# DCN (Decorin) in Canis lupus

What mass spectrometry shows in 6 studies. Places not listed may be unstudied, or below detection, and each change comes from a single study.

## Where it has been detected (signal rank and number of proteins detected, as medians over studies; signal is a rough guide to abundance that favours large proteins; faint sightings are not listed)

mammary tumor	#19 of 2000 (1 study)
mammary gland stroma	#18 of 160 (1 study)
bone	#15 of 110 (1 study)
cerebrospinal fluid	#380 of 1000 (1 study)

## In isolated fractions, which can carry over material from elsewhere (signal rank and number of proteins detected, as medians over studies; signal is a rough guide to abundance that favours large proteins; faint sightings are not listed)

adipose-derived mesenchymal stem cells, culture medium	#72 of 580 (2 studies, 26 to 120)
cerebrospinal fluid, SEC fraction 4	#120 of 1100 (1 study)
cerebrospinal fluid, SEC fraction 5	#140 of 1200 (1 study)
cerebrospinal fluid, extracellular vesicles	#180 of 1300 (1 study)

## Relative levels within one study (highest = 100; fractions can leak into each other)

fractions of cerebrospinal fluid: SEC fraction 4 100, SEC fraction 5 62, extracellular vesicles 43, depleted of abundant proteins 10, down to whole 8

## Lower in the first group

cancer-associated stroma vs matched normal stroma, in laser-capture microdissected stroma of canine simple mammary carcinoma tissue: 6.1× (n=14)

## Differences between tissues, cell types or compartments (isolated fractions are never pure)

SEC fraction 3 (EV-enriched) vs intact CSF, in pooled cerebrospinal fluid from dogs: 5.5× higher (n=3)